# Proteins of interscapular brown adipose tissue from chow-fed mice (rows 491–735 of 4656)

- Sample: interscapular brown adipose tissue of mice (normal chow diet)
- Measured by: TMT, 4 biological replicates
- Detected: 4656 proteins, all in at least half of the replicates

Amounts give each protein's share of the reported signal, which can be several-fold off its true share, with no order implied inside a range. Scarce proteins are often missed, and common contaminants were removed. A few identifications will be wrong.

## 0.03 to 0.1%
- Abcf1 – ATP-binding cassette sub-family F member 1 [Q6P542]
- Acaa1b – 3-ketoacyl-CoA thiolase B, peroxisomal [Q8VCH0]
- Acad12 – D3Z7X0_MOUSE MCG142036 [D3Z7X0]
- Acadsb – Short/branched chain specific acyl-CoA dehydrogenase, mitochondrial [Q9DBL1]
- Aco1 – Cytoplasmic aconitate hydratase [P28271]
- Acot9 – Acyl-coenzyme A thioesterase 9, mitochondrial [Q9R0X4]
- Acss3 – Acyl-CoA synthetase short-chain family member 3, mitochondrial [Q14DH7]
- Actr1a – Alpha-centractin [P61164]
- Adsl – Adenylosuccinate lyase [P54822]
- Afdn – Afadin [Q9QZQ1]
- Ago2 – Protein argonaute-2 [Q8CJG0]
- Ahsg – Alpha-2-HS-glycoprotein [P29699]
- Aifm2 – Ferroptosis suppressor protein 1 [Q8BUE4]
- Akr1a1 – Aldo-keto reductase family 1 member A1 [Q9JII6]
- Apob – Apolipoprotein B-100 [E9Q414]
- Arcn1 – Coatomer subunit delta [Q5XJY5]
- Arhgap1 – Rho GTPase-activating protein 1 [Q5FWK3]
- Aspn – Asporin [Q99MQ4]
- Atic – Bifunctional purine biosynthesis protein ATIC [Q9CWJ9]
- Atp1a3 – Sodium/potassium-transporting ATPase subunit alpha-3 [Q6PIC6]
- Atp6v1c1 – V-type proton ATPase subunit C 1 [Q9Z1G3]
- Bckdha – Q3U3J1_MOUSE 2-oxoisovalerate dehydrogenase subunit alpha, mitochondrial [Q3U3J1]
- Bnip1 – Vesicle transport protein SEC20 [Q6QD59]
- Bpgm – Bisphosphoglycerate mutase [P15327]
- Bpnt1 – 3'(2'),5'-bisphosphate nucleotidase 1 [Q9Z0S1]
- Bsg – Basigin [P18572]
- C4b – Complement C4-B [P01029]
- C5 – Complement C5 [P06684]
- Ca2 – Carbonic anhydrase 2 [P00920]
- Ca4 – Carbonic anhydrase 4 [Q64444]
- Cad – Multifunctional protein CAD [B2RQC6]
- Cald1 – E9QA15_MOUSE Protein Cald1 [E9QA15]
- Capn2 – Calpain-2 catalytic subunit [O08529]
- Cav1 – Caveolin-1 [P49817]
- Cbr4 – 3-oxoacyl-[acyl-carrier-protein] reductase [Q91VT4]
- Cct3 – T-complex protein 1 subunit gamma [P80318]
- Cfl1 – Cofilin-1 [P18760]
- Cfl2 – Cofilin-2 [P45591]
- Cisd3 – CDGSH iron-sulfur domain-containing protein 3, mitochondrial [B1AR13]
- Clip1 – CAP-Gly domain-containing linker protein 1 [Q922J3]
- Cmc2 – COX assembly mitochondrial protein 2 homolog [Q8K199]
- Cmpk1 – UMP-CMP kinase [Q9DBP5]
- Cndp2 – Cytosolic non-specific dipeptidase [Q9D1A2]
- Cox6b1 – Cytochrome c oxidase subunit 6B1 [P56391]
- Cox6c – Cytochrome c oxidase subunit 6C [Q9CPQ1]
- Csde1 – Cold shock domain-containing protein E1 [Q91W50]
- Cse1l – Exportin-2 [Q9ERK4]
- Cspg4 – Chondroitin sulfate proteoglycan 4 [Q8VHY0]
- Cul5 – Cullin-5 [Q9D5V5]
- Cyc1 – Cytochrome c1, heme protein, mitochondrial [Q9D0M3]
- Dctn1 – E9Q586_MOUSE Dynactin subunit 1 [E9Q586]
- Ddhd2 – Triacylglycerol hydrolase DDHD2 [Q80Y98]
- Ddx1 – ATP-dependent RNA helicase DDX1 [Q91VR5]
- Ddx3y – ATP-dependent RNA helicase DDX3Y [Q62095]
- Decr1 – 2,4-dienoyl-CoA reductase [(3E)-enoyl-CoA-producing], mitochondrial [Q9CQ62]
- Dhrs7b – Dehydrogenase/reductase SDR family member 7B [Q99J47]
- Dhx15 – ATP-dependent RNA helicase DHX15 [O35286]
- Dhx9 – E9QNN1_MOUSE ATP-dependent RNA helicase A [E9QNN1]
- Dnaja4 – DnaJ homolog subfamily A member 4 [Q9JMC3]
- Dnm1l – Dynamin-1-like protein [Q8K1M6]
- Dst – E9Q9X1_MOUSE Dystonin [E9Q9X1]
- Ehd4 – EH domain-containing protein 4 [Q9EQP2]
- Ehhadh – Peroxisomal bifunctional enzyme [Q9DBM2]
- Eif2s1 – Eukaryotic translation initiation factor 2 subunit 1 [Q6ZWX6]
- Eif3g – Eukaryotic translation initiation factor 3 subunit G [Q9Z1D1]
- Eif3l – Eukaryotic translation initiation factor 3 subunit L [Q8QZY1]
- Eif4a2 – Eukaryotic initiation factor 4A-II [P10630]
- Eif5 – Eukaryotic translation initiation factor 5 [P59325]
- Ephx2 – Bifunctional epoxide hydrolase 2 [P34914]
- Erlin2 – Erlin-2 [Q8BFZ9]
- Ezr – Ezrin [P26040]
- F13a1 – Coagulation factor XIII A chain [Q8BH61]
- Fabp5 – Fatty acid-binding protein 5 [Q05816]
- Fahd2a – Oxaloacetate tautomerase Fahd2a, mitochondrial [Q3TC72]
- Fdxr – NADPH:adrenodoxin oxidoreductase, mitochondrial [Q61578]
- Fis1 – Mitochondrial fission 1 protein [Q9CQ92]
- Fkbp8 – Peptidyl-prolyl cis-trans isomerase FKBP8 [O35465]
- Ganab – Neutral alpha-glucosidase AB [Q8BHN3]
- Gbp2 – Guanylate-binding protein 2 [Q9Z0E6]
- Gc – Vitamin D-binding protein [P21614]
- Gdi1 – Rab GDP dissociation inhibitor alpha [P50396]
- Gk – Glycerol kinase [Q64516]
- Gm20390 – E9PZF0_MOUSE Nucleoside diphosphate kinase [E9PZF0]
- Gm20547 – B8JJN0_MOUSE Protein Gm20547 [B8JJN0]
- Gnb1 – Guanine nucleotide-binding protein G(I)/G(S)/G(T) subunit beta-1 [P62874]
- Golgb1 – E9PVZ8_MOUSE Protein Golgb1 [E9PVZ8]
- Got2 – Aspartate aminotransferase, mitochondrial [P05202]
- Gsr – Glutathione reductase, mitochondrial [P47791]
- Gsta4 – Glutathione S-transferase A4 [P24472]
- Gstk1 – Glutathione S-transferase kappa 1 [Q9DCM2]
- Gstm1 – Glutathione S-transferase Mu 1 [P10649]
- Gstp1 – Glutathione S-transferase P 1 [P19157]
- Gstz1 – Maleylacetoacetate isomerase [Q9WVL0]
- Gys1 – Glycogen [starch] synthase, muscle [Q9Z1E4]
- H4c1 – Histone H4 [P62806]
- Hacl1 – 2-hydroxyacyl-CoA lyase 1 [Q9QXE0]
- Hars1 – Histidine--tRNA ligase, cytoplasmic [Q61035]
- Hdhd2 – Haloacid dehalogenase-like hydrolase domain-containing protein 2 [Q3UGR5]
- Hip1 – Huntingtin-interacting protein 1 [Q8VD75]
- Hmgn2 – Non-histone chromosomal protein HMG-17 [P09602]
- Hnrnpl – G5E924_MOUSE Heterogeneous nuclear ribonucleoprotein L [G5E924]
- Hook3 – Protein Hook homolog 3 [Q8BUK6]
- Hrg – Histidine-rich glycoprotein [Q9ESB3]
- Hspa1b – Heat shock 70 kDa protein 1B [P17879]
- Htatip2 – Protein HTATIP2 [Q9Z2G9]
- Htt – Huntingtin [P42859]
- Iars1 – Isoleucine--tRNA ligase, cytoplasmic [Q8BU30]
- Ide – Insulin-degrading enzyme [Q9JHR7]
- Ighm – Immunoglobulin heavy constant mu [P01872]
- Ilk – Scaffold protein ILK [O55222]
- Ipo5 – Importin-5 [Q8BKC5]
- Itga6 – Integrin alpha-6 [Q61739]
- Itih4 – Inter alpha-trypsin inhibitor, heavy chain 4 [A6X935]
- Lama5 – Laminin subunit alpha-5 [Q61001]
- Lars1 – Leucine--tRNA ligase, cytoplasmic [Q8BMJ2]
- Lars2 – Probable leucine--tRNA ligase, mitochondrial [Q8VDC0]
- Lman1 – Protein ERGIC-53 [Q9D0F3]
- Lmna – Prelamin-A/C [P48678]
- Lpin1 – Phosphatidate phosphatase LPIN1 [Q91ZP3]
- Macf1 – Microtubule-actin cross-linking factor 1, isoforms 1/2/3/4 [Q9QXZ0]
- Matr3 – Matrin-3 [Q8K310]
- Mgll – E9Q3B9_MOUSE Monoglyceride lipase [E9Q3B9]
- Mipep – Mitochondrial intermediate peptidase [A6H611]
- Mlycd – Malonyl-CoA decarboxylase, mitochondrial [Q99J39]
- Mmaa – Methylmalonic aciduria type A homolog, mitochondrial [Q8C7H1]
- Mpc1 – Mitochondrial pyruvate carrier 1 [P63030]
- Mpp1 – 55 kDa erythrocyte membrane protein [P70290]
- Mrpl1 – Large ribosomal subunit protein uL1m [Q99N96]
- Mrpl11 – Large ribosomal subunit protein uL11m [Q9CQF0]
- Mrpl17 – Large ribosomal subunit protein bL17m [Q9D8P4]
- Mrpl58 – Large ribosomal subunit protein mL62 [Q8R035]
- Mrps23 – Small ribosomal subunit protein mS23 [Q8VE22]
- Mrps27 – Small ribosomal subunit protein mS27 [Q8BK72]
- Mtarc2 – Mitochondrial amidoxime reducing component 2 [Q922Q1]
- Mthfd1 – C-1-tetrahydrofolate synthase, cytoplasmic [Q922D8]
- Mtres1 – Mitochondrial transcription rescue factor 1 [Q9CQF4]
- Naca – Nascent polypeptide-associated complex subunit alpha, muscle-specific form [P70670]
- Nars1 – Asparagine--tRNA ligase, cytoplasmic [Q8BP47]
- Ndufa6 – NADH dehydrogenase [ubiquinone] 1 alpha subcomplex subunit 6 [Q9CQZ5]
- Ndufa7 – NADH dehydrogenase [ubiquinone] 1 alpha subcomplex subunit 7 [Q9Z1P6]
- Ndufs7 – NADH dehydrogenase [ubiquinone] iron-sulfur protein 7, mitochondrial [Q9DC70]
- Ndufv3 – Q3U422_MOUSE NADH dehydrogenase [ubiquinone] flavoprotein 3, mitochondrial [Q3U422]
- Nipsnap2 – Protein NipSnap homolog 2 [O55126]
- Nmt1 – Glycylpeptide N-tetradecanoyltransferase 1 [O70310]
- Nono – Non-POU domain-containing octamer-binding protein [Q99K48]
- Npepps – Puromycin-sensitive aminopeptidase [Q11011]
- Npm1 – Nucleophosmin [Q61937]
- Nsfl1c – NSFL1 cofactor p47 [Q9CZ44]
- Nudc – Nuclear migration protein nudC [O35685]
- Oxsm – 3-oxoacyl-[acyl-carrier-protein] synthase, mitochondrial [Q9D404]
- Pabpc4 – Q6PHQ9_MOUSE MCG5546, isoform CRA_c [Q6PHQ9]
- Paics – Bifunctional phosphoribosylaminoimidazole carboxylase/phosphoribosylaminoimidazole succinocarboxamide synthetase [Q9DCL9]
- Pak2 – Serine/threonine-protein kinase PAK 2 [Q8CIN4]
- Park7 – Parkinson disease protein 7 homolog [Q99LX0]
- Parp1 – Q921K2_MOUSE Poly (ADP-ribose) polymerase family, member 1 [Q921K2]
- Pdhb – Pyruvate dehydrogenase E1 component subunit beta, mitochondrial [Q9D051]
- Pdia4 – Protein disulfide-isomerase A4 [P08003]
- Pdk1 – [Pyruvate dehydrogenase (acetyl-transferring)] kinase isozyme 1, mitochondrial [Q8BFP9]
- Pex19 – Peroxisomal biogenesis factor 19 [Q8VCI5]
- Plpbp – Pyridoxal phosphate homeostasis protein [Q9Z2Y8]
- Pls3 – Plastin-3 [Q99K51]
- Pnpla8 – Calcium-independent phospholipase A2-gamma [Q8K1N1]
- Pon3 – Serum paraoxonase/lactonase 3 [Q62087]
- Por – NADPH--cytochrome P450 reductase [P37040]
- Ppia – Peptidyl-prolyl cis-trans isomerase A [P17742]
- Prdx3 – Thioredoxin-dependent peroxide reductase, mitochondrial [P20108]
- Prelp – Prolargin [Q9JK53]
- Prkaca – cAMP-dependent protein kinase catalytic subunit alpha [P05132]
- Prodh – Proline dehydrogenase 1, mitochondrial [Q9WU79]
- Prpf8 – Pre-mRNA-processing-splicing factor 8 [Q99PV0]
- Psmb6 – Proteasome subunit beta type-6 [Q60692]
- Psme2 – Proteasome activator complex subunit 2 [P97372]
- Ptcd3 – Small ribosomal subunit protein mS39 [Q14C51]
- Ptgr2 – Prostaglandin reductase 2 [Q8VDQ1]
- Ptgr3 – Prostaglandin reductase-3 [Q8BGC4]
- Ptms – Parathymosin [Q9D0J8]
- Pxn – Paxillin [Q8VI36]
- Q8VE95 – UPF0598 protein C8orf82 homolog
- Qki – KH domain-containing RNA-binding protein QKI [Q9QYS9]
- Rab10 – Ras-related protein Rab-10 [P61027]
- Rab18 – Ras-related protein Rab-18 [P35293]
- Rab1a – Ras-related protein Rab-1A [P62821]
- Rabggta – Geranylgeranyl transferase type-2 subunit alpha [Q9JHK4]
- Rala – Ras-related protein Ral-A [P63321]
- Rap1a – Ras-related protein Rap-1A [P62835]
- Rdh13 – Retinol dehydrogenase 13 [Q8CEE7]
- Rdx – Radixin [P26043]
- Rhot1 – Mitochondrial Rho GTPase 1 [Q8BG51]
- Rock1 – Rho-associated protein kinase 1 [P70335]
- Rpl10a – Large ribosomal subunit protein uL1 [P53026]
- Rpl17 – Large ribosomal subunit protein uL22 [Q9CPR4]
- Rpl23 – Large ribosomal subunit protein uL14 [P62830]
- Rpl29 – Large ribosomal subunit protein eL29 [P47915]
- Rpl4 – Large ribosomal subunit protein uL4 [Q9D8E6]
- Rpl7a – Large ribosomal subunit protein eL8 [P12970]
- Rplp2 – Large ribosomal subunit protein P2 [P99027]
- Rps16 – Small ribosomal subunit protein uS9 [P14131]
- Rps6 – Small ribosomal subunit protein eS6 [P62754]
- Sae1 – SUMO-activating enzyme subunit 1 [Q9R1T2]
- Samhd1 – Deoxynucleoside triphosphate triphosphohydrolase SAMHD1 [Q60710]
- Sars2 – Serine--tRNA ligase, mitochondrial [Q9JJL8]
- Sec31a – Protein transport protein Sec31A [Q3UPL0]
- Septin7 – E9Q1G8_MOUSE Septin-7 [E9Q1G8]
- Serbp1 – SERPINE1 mRNA-binding protein 1 [Q9CY58]
- Serpina1e – Alpha-1-antitrypsin 1-5 [Q00898]
- Serpinb6 – Serpin B6 [Q60854]
- Serpinh1 – Serpin H1 [P19324]
- Sfxn1 – Sideroflexin-1 [Q99JR1]
- Sgta – Small glutamine-rich tetratricopeptide repeat-containing protein alpha [Q8BJU0]
- Sh3kbp1 – SH3 domain-containing kinase-binding protein 1 [Q8R550]
- Skt – Sickle tail protein [A2AQ25]
- Smc1a – Structural maintenance of chromosomes protein 1A [Q9CU62]
- Snd1 – Staphylococcal nuclease domain-containing protein 1 [Q78PY7]
- Sntb1 – Beta-1-syntrophin [Q99L88]
- Snx27 – Sorting nexin-27 [Q3UHD6]
- Sorcs2 – VPS10 domain-containing receptor SorCS2 [Q9EPR5]
- Spag9 – C-Jun-amino-terminal kinase-interacting protein 4 [Q58A65]
- Sri – Sorcin [Q6P069]
- Ssb – Lupus La protein homolog [P32067]
- St13 – Hsc70-interacting protein [Q99L47]
- Suox – Sulfite oxidase, mitochondrial [Q8R086]
- Syncrip – Heterogeneous nuclear ribonucleoprotein Q [Q7TMK9]
- Syne2 – Nesprin-2 [Q6ZWQ0]
- Tagln – Transgelin [P37804]
- Tagln2 – Transgelin-2 [Q9WVA4]
- Tars2 – Threonine--tRNA ligase, mitochondrial [Q3UQ84]
- Tecr – Very-long-chain enoyl-CoA reductase [Q9CY27]
- Tfam – Transcription factor A, mitochondrial [P40630]
- Thrap3 – Thyroid hormone receptor-associated protein 3 [Q569Z6]
- Thrsp – Thyroid hormone-inducible hepatic protein [Q62264]
- Tnks1bp1 – 182 kDa tankyrase-1-binding protein [P58871]
- Tomm40 – Mitochondrial import receptor subunit TOM40 homolog [Q9QYA2]
- Top2b – DNA topoisomerase 2-beta [Q64511]
- Tppp – Tubulin polymerization-promoting protein [Q7TQD2]
- Trappc8 – E9PWG2_MOUSE Protein Trappc8 [E9PWG2]
- Trip11 – E9Q512_MOUSE Protein Trip11 [E9Q512]
- Txnrd1 – Thioredoxin reductase 1, cytoplasmic [Q9JMH6]
- Txnrd2 – D3Z0K8_MOUSE Thioredoxin reductase 2, mitochondrial [D3Z0K8]
- Ube3a – Ubiquitin-protein ligase E3A [O08759]
- Uso1 – General vesicular transport factor p115 [Q9Z1Z0]
- Usp9x – Ubiquitin carboxyl-terminal hydrolase 9X [P70398]
- Vars1 – Valine--tRNA ligase [Q9Z1Q9]
- Vdac1 – Non-selective voltage-gated ion channel VDAC1 [Q60932]
- Vldlr – Very low-density lipoprotein receptor [P98156]
- Vps35l – VPS35 endosomal protein-sorting factor-like [Q8BWQ6]